Pseudomonas aeruginosa Thioredoxin reductase (trxB1)

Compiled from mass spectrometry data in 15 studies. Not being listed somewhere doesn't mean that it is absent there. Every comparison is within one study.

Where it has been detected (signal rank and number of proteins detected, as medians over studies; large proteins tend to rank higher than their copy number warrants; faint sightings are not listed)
- pellicle biofilm — rank 88 of 1800 (1 study)
- cultured cells (Pseudomonas aeruginosa with Pseudomonas phage WCHPA-P1) — rank 380 of 3400 (1 study)
- cultured cells — rank 480 of 2800 (12 studies, middle half 320 to 590)
- intracellular in epithelial cells (Pseudomonas aeruginosa with Homo sapiens) — rank 600 of 4200 (1 study)
- cultured cells (Pseudomonas aeruginosa with Pseudomonas phage phiKZ) — rank 580 of 3000 (2 studies, 170 to 980)

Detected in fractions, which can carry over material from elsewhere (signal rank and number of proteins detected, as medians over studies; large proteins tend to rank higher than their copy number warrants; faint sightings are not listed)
- cultured cells, soluble fraction — rank 260 of 2200 (1 study)

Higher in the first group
- Pseudomonas aeruginosa cultured in LB medium to early stationary phase | oxaborole-resistant mutant 11 vs wild type | 1.6× (n=4)